== Proteins co-immunoprecipitated with endogenous IGF2BP3 versus control IgG in human HCT116 cells under DMSO vehicle (rows 1–209 of 1256) ==

IGF2BP3 is an RNA-binding protein that controls the stability, translation and localization of its target mRNAs. Endogenous IGF2BP3 was immunoprecipitated with a rabbit polyclonal antibody from HCT116 colorectal carcinoma cells treated with DMSO vehicle for 4 h. A control rabbit IgG pull-down serves as background. No RNase was applied, so proteins held to IGF2BP3 through shared RNA are retained.

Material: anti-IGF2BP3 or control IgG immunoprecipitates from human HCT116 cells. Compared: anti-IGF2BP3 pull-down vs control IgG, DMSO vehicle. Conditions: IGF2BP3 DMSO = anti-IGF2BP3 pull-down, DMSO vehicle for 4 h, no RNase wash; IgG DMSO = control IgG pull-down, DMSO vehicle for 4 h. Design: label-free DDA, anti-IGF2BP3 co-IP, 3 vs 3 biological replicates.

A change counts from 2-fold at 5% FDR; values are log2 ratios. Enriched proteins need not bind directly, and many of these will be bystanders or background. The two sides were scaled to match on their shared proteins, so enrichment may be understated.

Of 3086 proteins tested, 1256 were enriched.

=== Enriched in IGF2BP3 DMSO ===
MKI67 (Proliferation marker protein Ki-67) [P46013] — +8.2, 3/3 agree
XPNPEP1 (Xaa-Pro aminopeptidase 1) [Q9NQW7] — +8.1, 3/3 agree
IGF2BP3 (Insulin-like growth factor 2 mRNA-binding protein 3) [O00425] — +8.1, 3/3 agree
CLIP2 (CAP-Gly domain-containing linker protein 2) [Q9UDT6] — +8.0, 3/3 agree
UBASH3B (Ubiquitin-associated and SH3 domain-containing protein B) [Q8TF42] — +7.9, 3/3 agree
UBAP2 (Ubiquitin-associated protein 2) [Q5T6F2] — +7.7, 3/3 agree
ZNF609 (Zinc finger protein 609) [O15014] — +7.4, 3/3 agree
FNBP4 (Formin-binding protein 4) [Q8N3X1] — +7.2, 3/3 agree
LIN54 (Protein lin-54 homolog) [Q6MZP7] — +7.2, 3/3 agree
RAD18 (E3 ubiquitin-protein ligase RAD18) [Q9NS91] — +7.2, 3/3 agree
CNTROB (Centrobin) [Q8N137] — +6.6, 3/3 agree
UBAP2L (Ubiquitin-associated protein 2-like) [Q14157] — +6.5, 3/3 agree
FXR1 (RNA-binding protein FXR1) [P51114] — +6.3, 3/3 agree
RBL1 (Retinoblastoma-like protein 1) [P28749] — +6.3, 3/3 agree
PYM1 (Partner of Y14 and mago) [Q9BRP8] — +6.3, 3/3 agree
SMARCA5 (SWI/SNF-related matrix-associated actin-dependent regulator of chromatin subfamily A member 5) [O60264] — +6.2, 3/3 agree
SPDL1 (Protein Spindly) [Q96EA4] — +6.2, 3/3 agree
HSD17B10 (3-hydroxyacyl-CoA dehydrogenase type-2) [Q99714] — +6.1, 3/3 agree
IGF2BP2 (Insulin-like growth factor 2 mRNA-binding protein 2) [Q9Y6M1] — +6.0, 3/3 agree
RBBP6 (E3 ubiquitin-protein ligase RBBP6) [Q7Z6E9] — +6.0, 3/3 agree
FXR2 (RNA-binding protein FXR2) [P51116] — +5.9, 3/3 agree
NAV1 (Neuron navigator 1) [Q8NEY1] — +5.8, 3/3 agree
CFAP410 (Cilia- and flagella-associated protein 410) [O43822] — +5.8, 3/3 agree
FAM83B (Protein FAM83B) [Q5T0W9] — +5.8, 3/3 agree
SRFBP1 (Serum response factor-binding protein 1) [Q8NEF9] — +5.8, 3/3 agree
POLR3D (DNA-directed RNA polymerase III subunit RPC4) [P05423] — +5.7, 3/3 agree
RBM34 (RNA-binding protein 34) [P42696] — +5.7, 3/3 agree
RBM33 (RNA-binding protein 33) [Q96EV2] — +5.6, 3/3 agree
U2SURP (U2 snRNP-associated SURP motif-containing protein) [O15042] — +5.6, 3/3 agree
MBIP (MAP3K12-binding inhibitory protein 1) [Q9NS73] — +5.6, 3/3 agree
MARK1 (Serine/threonine-protein kinase MARK1) [Q9P0L2] — +5.6, 3/3 agree
NEK1 (Serine/threonine-protein kinase Nek1) [Q96PY6] — +5.6, 3/3 agree
FMR1 (Fragile X messenger ribonucleoprotein 1) [Q06787] — +5.5, 3/3 agree
ACIN1 (Apoptotic chromatin condensation inducer in the nucleus) [Q9UKV3] — +5.5, 3/3 agree
MTSS2 (Protein MTSS 2) [Q765P7] — +5.5, 3/3 agree
ZC3H11A (Zinc finger CCCH domain-containing protein 11A) [O75152] — +5.4, 3/3 agree
RPL10A (Large ribosomal subunit protein uL1) [P62906] — +5.4, 3/3 agree
PUS7 (Pseudouridylate synthase 7 homolog) [Q96PZ0] — +5.4, 3/3 agree
RAVER1 (Ribonucleoprotein PTB-binding 1) [Q8IY67] — +5.4, 3/3 agree
RBM28 (RNA-binding protein 28) [Q9NW13] — +5.3, 3/3 agree
MRTO4 (mRNA turnover protein 4 homolog) [Q9UKD2] — +5.3, 3/3 agree
RPL37 (Large ribosomal subunit protein eL37) [P61927] — +5.3, 3/3 agree
ZNF638 (Zinc finger protein 638) [Q14966] — +5.2, 3/3 agree
G3BP2 (Ras GTPase-activating protein-binding protein 2) [Q9UN86] — +5.2, 3/3 agree
PRR14L (Protein PRR14L) [Q5THK1] — +5.2, 3/3 agree
RPL21 (Large ribosomal subunit protein eL21) [P46778] — +5.2, 3/3 agree
RPL34 (Large ribosomal subunit protein eL34) [P49207] — +5.2, 3/3 agree
ZCCHC3 (Zinc finger CCHC domain-containing protein 3) [Q9NUD5] — +5.2, 3/3 agree
CSPP1 (Centrosome and spindle pole-associated protein 1) [Q1MSJ5] — +5.2, 3/3 agree
SFPQ (Splicing factor, proline- and glutamine-rich) [P23246] — +5.1, 3/3 agree
C8orf33 (UPF0488 protein C8orf33) [Q9H7E9] — +5.1, 3/3 agree
GFPT1 (Glutamine--fructose-6-phosphate aminotransferase [isomerizing] 1) [Q06210] — +5.1, 3/3 agree
CHERP (Calcium homeostasis endoplasmic reticulum protein) [Q8IWX8] — +5.1, 3/3 agree
BRIX1 (Ribosome biogenesis protein BRX1 homolog) [Q8TDN6] — +5.1, 3/3 agree
RSL1D1 (Ribosomal L1 domain-containing protein 1) [O76021] — +5.1, 3/3 agree
ZC3H14 (Zinc finger CCCH domain-containing protein 14) [Q6PJT7] — +5.0, 3/3 agree
RRS1 (Ribosome biogenesis regulatory protein homolog) [Q15050] — +5.0, 3/3 agree
NIFK (MKI67 FHA domain-interacting nucleolar phosphoprotein) [Q9BYG3] — +5.0, 3/3 agree
RPL8 (Large ribosomal subunit protein uL2) [P62917] — +5.0, 3/3 agree
DDX18 (ATP-dependent RNA helicase DDX18) [Q9NVP1] — +5.0, 3/3 agree
SAP18 (Histone deacetylase complex subunit SAP18) [O00422] — +5.0, 3/3 agree
MICAL3 ([F-actin]-monooxygenase MICAL3) [Q7RTP6] — +4.9, 3/3 agree
TOPBP1 (DNA topoisomerase 2-binding protein 1) [Q92547] — +4.9, 3/3 agree
RPL7A (Large ribosomal subunit protein eL8) [P62424] — +4.9, 3/3 agree
R3HDM1 (R3H domain-containing protein 1) [Q15032] — +4.9, 3/3 agree
RPL28 (Large ribosomal subunit protein eL28) [P46779] — +4.9, 3/3 agree
SEPTIN9 (Septin-9) [Q9UHD8] — +4.9, 3/3 agree
STAU1 (Double-stranded RNA-binding protein Staufen homolog 1) [O95793] — +4.9, 3/3 agree
CHLSN (Protein cholesin) [Q9BRJ6] — +4.9, 3/3 agree
RPL30 (Large ribosomal subunit protein eL30) [P62888] — +4.9, 3/3 agree
BMS1 (Ribosome biogenesis protein BMS1 homolog) [Q14692] — +4.9, 3/3 agree
MAGEB2 (Melanoma-associated antigen B2) [O15479] — +4.8, 3/3 agree
POLR3E (DNA-directed RNA polymerase III subunit RPC5) [Q9NVU0] — +4.8, 3/3 agree
RPL12 (Large ribosomal subunit protein uL11) [P30050] — +4.8, 3/3 agree
RPL36 (Large ribosomal subunit protein eL36) [Q9Y3U8] — +4.8, 3/3 agree
TASOR2 (Protein TASOR 2) [Q5VWN6] — +4.8, 3/3 agree
RPL13 (Large ribosomal subunit protein eL13) [P26373] — +4.8, 3/3 agree
SEPTIN10 (Septin-10) [Q9P0V9] — +4.8, 3/3 agree
RPL32 (Large ribosomal subunit protein eL32) [P62910] — +4.8, 3/3 agree
RPL6 (Large ribosomal subunit protein eL6) [Q02878] — +4.8, 3/3 agree
RPL14 (Large ribosomal subunit protein eL14) [P50914] — +4.7, 3/3 agree
RPL17 (Large ribosomal subunit protein uL22) [P18621] — +4.7, 3/3 agree
CKAP5 (Cytoskeleton-associated protein 5) [Q14008] — +4.7, 3/3 agree
VANGL1 (Vang-like protein 1) [Q8TAA9] — +4.7, 3/3 agree
YEATS2 (YEATS domain-containing protein 2) [Q9ULM3] — +4.7, 3/3 agree
DIDO1 (Death-inducer obliterator 1) [Q9BTC0] — +4.7, 3/3 agree
CIZ1 (Cip1-interacting zinc finger protein) [Q9ULV3] — +4.6, 3/3 agree
GRWD1 (Glutamate-rich WD repeat-containing protein 1) [Q9BQ67] — +4.6, 3/3 agree
RPL31 (Large ribosomal subunit protein eL31) [P62899] — +4.6, 3/3 agree
FN1 (Fibronectin) [P02751] — +4.6, 3/3 agree
TAF12 (Transcription initiation factor TFIID subunit 12) [Q16514] — +4.6, 3/3 agree
NCL (Nucleolin) [P19338] — +4.6, 3/3 agree
RBM17 (Splicing factor 45) [Q96I25] — +4.6, 3/3 agree
PDIA6 (Protein disulfide-isomerase A6) [Q15084] — +4.6, 3/3 agree
CTTNBP2NL (CTTNBP2 N-terminal-like protein) [Q9P2B4] — +4.6, 3/3 agree
EBNA1BP2 (Probable rRNA-processing protein EBP2) [Q99848] — +4.6, 3/3 agree
TAF10 (Transcription initiation factor TFIID subunit 10) [Q12962] — +4.5, 3/3 agree
WDR36 (WD repeat-containing protein 36) [Q8NI36] — +4.5, 3/3 agree
NOP16 (Nucleolar protein 16) [Q9Y3C1] — +4.5, 3/3 agree
RPL27 (Large ribosomal subunit protein eL27) [P61353] — +4.5, 3/3 agree
CDC16 (Cell division cycle protein 16 homolog) [Q13042] — +4.5, 3/3 agree
SEPTIN7 (Septin-7) [Q16181] — +4.5, 3/3 agree
MOV10 (Helicase MOV-10) [Q9HCE1] — +4.5, 3/3 agree
PPAN (Suppressor of SWI4 1 homolog) [Q9NQ55] — +4.5, 3/3 agree

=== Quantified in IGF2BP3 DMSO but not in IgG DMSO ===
MRM1 (rRNA methyltransferase 1, mitochondrial) [Q6IN84] — 3/3 replicates
EIF2B5 (Translation initiation factor eIF2B subunit epsilon) [Q13144] — 3/3 replicates
PABPC3 (Polyadenylate-binding protein 3) [Q9H361] — 3/3 replicates
PPIL3 (Peptidyl-prolyl cis-trans isomerase-like 3) [Q9H2H8] — 3/3 replicates
CDC26 (Anaphase-promoting complex subunit CDC26) [Q8NHZ8] — 3/3 replicates
BACC1 (BPTF-associated chromatin complex component 1) [Q8IXM2] — 3/3 replicates
DPY30 (Protein dpy-30 homolog) [Q9C005] — 3/3 replicates
ARHGAP19 (Rho GTPase-activating protein 19) [Q14CB8] — 3/3 replicates
RELA (Transcription factor p65) [Q04206] — 3/3 replicates
NFKBIB (NF-kappa-B inhibitor beta) [Q15653] — 3/3 replicates
SHBG (Sex hormone-binding globulin) [P04278] — 3/3 replicates
NADK (NAD kinase) [O95544] — 3/3 replicates
TAF1 (Transcription initiation factor TFIID subunit 1) [P21675] — 3/3 replicates
ZNF205 (Transcriptional repressor RHIT) [O95201] — 3/3 replicates
UBE2A (Ubiquitin-conjugating enzyme E2 A) [P49459] — 3/3 replicates
SPATS2 (Spermatogenesis-associated serine-rich protein 2) [Q86XZ4] — 3/3 replicates
NR3C1 (Glucocorticoid receptor) [P04150] — 3/3 replicates
ANAPC10 (Anaphase-promoting complex subunit 10) [Q9UM13] — 3/3 replicates
TAF4 (Transcription initiation factor TFIID subunit 4) [O00268] — 3/3 replicates
HMGXB4 (HMG domain-containing protein 4) [Q9UGU5] — 3/3 replicates
RIPK2 (Receptor-interacting serine/threonine-protein kinase 2) [O43353] — 3/3 replicates
SLX4IP (Protein SLX4IP) [Q5VYV7] — 3/3 replicates
LACTB (Serine beta-lactamase-like protein LACTB, mitochondrial) [P83111] — 3/3 replicates
ZZZ3 (ZZ-type zinc finger-containing protein 3) [Q8IYH5] — 3/3 replicates
R3HCC1 (R3H and coiled-coil domain-containing protein 1) [Q9Y3T6] — 3/3 replicates
KAT14 (Cysteine-rich protein 2-binding protein) [Q9H8E8] — 3/3 replicates
AUNIP (Aurora kinase A- and ninein-interacting protein) [Q9H7T9] — 3/3 replicates
EMSY (BRCA2-interacting transcriptional repressor EMSY) [Q7Z589] — 3/3 replicates
GATAD1 (GATA zinc finger domain-containing protein 1) [Q8WUU5] — 3/3 replicates
POLR3H (DNA-directed RNA polymerase III subunit RPC8) [Q9Y535] — 3/3 replicates
DYNLL2 (Dynein light chain 2, cytoplasmic) [Q96FJ2] — 3/3 replicates
DGCR8 (Microprocessor complex subunit DGCR8) [Q8WYQ5] — 3/3 replicates
ANAPC5 (Anaphase-promoting complex subunit 5) [Q9UJX4] — 3/3 replicates
TAF9B (Transcription initiation factor TFIID subunit 9B) [Q9HBM6] — 3/3 replicates
REL (Proto-oncogene c-Rel) [Q04864] — 3/3 replicates
LIN37 (Protein lin-37 homolog) [Q96GY3] — 3/3 replicates
IGF2BP1 (Insulin-like growth factor 2 mRNA-binding protein 1) [Q9NZI8] — 3/3 replicates
ENTR1 (Endosome-associated-trafficking regulator 1) [Q96C92] — 3/3 replicates
EXOSC8 (Exosome complex component RRP43) [Q96B26] — 3/3 replicates
TROAP (Tastin) [Q12815] — 3/3 replicates
RSL24D1 (Probable ribosome biogenesis protein RLP24) [Q9UHA3] — 3/3 replicates
SLX4 (Structure-specific endonuclease subunit SLX4) [Q8IY92] — 3/3 replicates
EXOSC1 (Exosome complex component CSL4) [Q9Y3B2] — 3/3 replicates
TAF8 (Transcription initiation factor TFIID subunit 8) [Q7Z7C8] — 3/3 replicates
SPEN (Msx2-interacting protein) [Q96T58] — 3/3 replicates
ELL (RNA polymerase II elongation factor ELL) [P55199] — 3/3 replicates
PON3 (Serum paraoxonase/lactonase 3) [Q15166] — 3/3 replicates
GEN1 (Flap endonuclease GEN homolog 1) [Q17RS7] — 3/3 replicates
NFYC (Nuclear transcription factor Y subunit gamma) [Q13952] — 3/3 replicates
CEP72 (Centrosomal protein of 72 kDa) [Q9P209] — 3/3 replicates
DDX59 (Probable ATP-dependent RNA helicase DDX59) [Q5T1V6] — 3/3 replicates
CRCP (DNA-directed RNA polymerase III subunit RPC9) [O75575] — 3/3 replicates
LIN9 (Protein lin-9 homolog) [Q5TKA1] — 3/3 replicates
GTF2H3 (General transcription factor IIH subunit 3) [Q13889] — 3/3 replicates
KLHL8 (Kelch-like protein 8) [Q9P2G9] — 3/3 replicates
ZBTB24 (Zinc finger and BTB domain-containing protein 24) [O43167] — 3/3 replicates
TAF5 (Transcription initiation factor TFIID subunit 5) [Q15542] — 3/3 replicates
MSI2 (RNA-binding protein Musashi homolog 2) [Q96DH6] — 3/3 replicates
SRPK2 (SRSF protein kinase 2) [P78362] — 3/3 replicates
CCDC59 (Thyroid transcription factor 1-associated protein 26) [Q9P031] — 3/3 replicates
LSM12 (Protein LSM12) [Q3MHD2] — 3/3 replicates
POLR3G (DNA-directed RNA polymerase III subunit RPC7) [O15318] — 3/3 replicates
SAA4 (Serum amyloid A-4 protein) [P35542] — 3/3 replicates
NSD2 (Histone-lysine N-methyltransferase NSD2) [O96028] — 3/3 replicates
PLA2G7 (Platelet-activating factor acetylhydrolase) [Q13093] — 3/3 replicates
ZNF593 (Zinc finger protein 593) [O00488] — 3/3 replicates
RERE (Arginine-glutamic acid dipeptide repeats protein) [Q9P2R6] — 3/3 replicates
EXOSC4 (Exosome complex component RRP41) [Q9NPD3] — 3/3 replicates
SNRNP27 (U4/U6.U5 small nuclear ribonucleoprotein 27 kDa protein) [Q8WVK2] — 3/3 replicates
NFAT5 (Nuclear factor of activated T-cells 5) [O94916] — 3/3 replicates
STAU2 (Double-stranded RNA-binding protein Staufen homolog 2) [Q9NUL3] — 3/3 replicates
SON (Protein SON) [P18583] — 3/3 replicates
CBLL1 (E3 ubiquitin-protein ligase Hakai) [Q75N03] — 3/3 replicates
SEC61B (Protein transport protein Sec61 subunit beta) [P60468] — 3/3 replicates
SBNO1 (Protein strawberry notch homolog 1) [A3KN83] — 3/3 replicates
ENO3 (Beta-enolase) [P13929] — 3/3 replicates
CEP83 (Centrosomal protein of 83 kDa) [Q9Y592] — 3/3 replicates
SMNDC1 (Survival of motor neuron-related-splicing factor 30) [O75940] — 3/3 replicates
POLR3F (DNA-directed RNA polymerase III subunit RPC6) [Q9H1D9] — 3/3 replicates
CCDC9 (Coiled-coil domain-containing protein 9) [Q9Y3X0] — 3/3 replicates
TAF7 (Transcription initiation factor TFIID subunit 7) [Q15545] — 3/3 replicates
PRICKLE3 (Prickle planar cell polarity protein 3) [O43900] — 3/3 replicates
MMP9 (Matrix metalloproteinase-9) [P14780] — 3/3 replicates
UTP23 (rRNA-processing protein UTP23 homolog) [Q9BRU9] — 3/3 replicates
NFYA (Nuclear transcription factor Y subunit alpha) [P23511] — 3/3 replicates
SIN3B (Paired amphipathic helix protein Sin3b) [O75182] — 3/3 replicates
DDX52 (Probable ATP-dependent RNA helicase DDX52) [Q9Y2R4] — 3/3 replicates
SPOUT1 (28S rRNA (uridine-N(3))-methyltransferase) [Q5T280] — 3/3 replicates
POC1B (POC1 centriolar protein homolog B) [Q8TC44] — 3/3 replicates
MFAP4 (Microfibril-associated glycoprotein 4) [P55083] — 3/3 replicates
TICAM1 (TIR domain-containing adapter molecule 1) [Q8IUC6] — 3/3 replicates
GTF2H2C (General transcription factor IIH subunit 2-like protein) [Q6P1K8] — 3/3 replicates
LIN52 (Protein lin-52 homolog) [Q52LA3] — 3/3 replicates
TNRC18 (Trinucleotide repeat-containing gene 18 protein) [O15417] — 3/3 replicates
DDX56 (Probable ATP-dependent RNA helicase DDX56) [Q9NY93] — 3/3 replicates
PHF12 (PHD finger protein 12) [Q96QT6] — 3/3 replicates
USPL1 (SUMO-specific isopeptidase USPL1) [Q5W0Q7] — 3/3 replicates
MYBL2 (Myb-related protein B) [P10244] — 3/3 replicates
TFDP1 (Transcription factor Dp-1) [Q14186] — 3/3 replicates
FERMT3 (Fermitin family homolog 3) [Q86UX7] — 3/3 replicates
ZBTB33 (Transcriptional regulator Kaiso) [Q86T24] — 3/3 replicates
BRF1 (Transcription factor IIIB 90 kDa subunit) [Q92994] — 3/3 replicates
SEPTIN3 (Neuronal-specific septin-3) [Q9UH03] — 3/3 replicates
SIN3A (Paired amphipathic helix protein Sin3a) [Q96ST3] — 3/3 replicates
ZNF48 (Zinc finger protein 48) [Q96MX3] — 3/3 replicates

IGF2BP3 itself is among the most enriched proteins, alongside several RNA-binding proteins including FXR1, FXR2, UBAP2 and UBAP2L. The polyclonal antibody is known to also recognize IGF2BP2, so part of the IGF2BP2 signal may come from direct capture rather than association with IGF2BP3.